**Chlorocebus sabaeus COPE – Coatomer subunit epsilon [A0A0D9QYY6]**

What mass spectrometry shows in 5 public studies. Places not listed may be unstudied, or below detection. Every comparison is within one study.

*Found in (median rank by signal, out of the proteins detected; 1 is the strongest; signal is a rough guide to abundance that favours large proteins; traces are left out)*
- Vero E6 cells (Chlorocebus sabaeus with Severe acute respiratory syndrome coronavirus 2) [no. 1000 of 4300 (4 studies, 670 to 2000)]
- Vero E6 cells [no. 1700 of 5100 (2 studies, 1000 to 2300)]
- COS-7 cells [no. 2400 of 7900 (1 study)]